# Eukaryotic translation initiation factor 2D (eIF2D), Drosophila melanogaster

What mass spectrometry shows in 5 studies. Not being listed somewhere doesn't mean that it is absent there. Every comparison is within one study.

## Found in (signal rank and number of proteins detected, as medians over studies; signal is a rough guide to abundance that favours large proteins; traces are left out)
- testis [rank 3100 of 5700 (1 study)]
- prepupa [rank 4400 of 6900 (1 study)]

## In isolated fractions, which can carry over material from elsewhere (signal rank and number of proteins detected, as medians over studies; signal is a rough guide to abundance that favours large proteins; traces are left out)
- L2-4 cells, chromatin [rank 930 of 3400 (1 study)]
- S2 cells, lipid droplets [rank 1200 of 4100 (1 study)]

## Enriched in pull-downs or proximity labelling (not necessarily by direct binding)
- cytosolic V5-TurboID vs lacZ without TurboID — NeutrAvidin pull-downs of biotinylated proteins from fat body of Drosophila melanogaster larvae 6 h after wing imaginal disc ablation — quantified only in cytosolic V5-TurboID (n=3)
- cytosolic V5-TurboID vs lacZ without TurboID — NeutrAvidin pull-downs of biotinylated proteins from fat body of Drosophila melanogaster larvae 0 h after wing imaginal disc ablation — quantified only in cytosolic V5-TurboID (n=3)